Zymomonas mobilis ZMO0773, Peptidyl-prolyl cis-trans isomerase

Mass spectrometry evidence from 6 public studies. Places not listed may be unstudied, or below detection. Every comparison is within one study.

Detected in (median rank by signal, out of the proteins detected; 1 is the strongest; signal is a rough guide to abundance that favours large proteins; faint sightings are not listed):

- cultured cells  #270 of 1500 (6 studies, 190 to 340)

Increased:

- Zymomonas mobilis ZM4 cultures grown anaerobically | 50% hydrolysate vs minimal medium | 1.5x (n=3)
- Zymomonas mobilis ZM4 cultures grown anaerobically | 100% hydrolysate vs minimal medium | 2x (n=3)